# Glycine max Pyruvate kinase (LOC100790371)

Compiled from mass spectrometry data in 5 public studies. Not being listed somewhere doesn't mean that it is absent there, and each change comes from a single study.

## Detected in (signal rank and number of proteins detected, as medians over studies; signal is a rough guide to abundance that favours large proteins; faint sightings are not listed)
* radicle  rank 200 of 3100 (1 study)
* root  rank 440 of 5500 (1 study)
* miso (microbial community with Glycine max)  rank 370 of 1200 (1 study)
* alternative protein food  rank 810 of 4300 (1 study)
* tofu  rank 490 of 1300 (1 study)
* seed  rank 1100 of 3500 (1 study)

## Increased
* flooding (2 days) vs non-flooded, in wild type, in roots including hypocotyl of 4-day-old soybean seedlings, cultivar Enrei: 1.6x (n=3)
* flooding (2 days) vs non-flooded, in mutant line, in roots including hypocotyl of 4-day-old soybean seedlings, flooding-tolerant mutant line: 1.6x (n=3)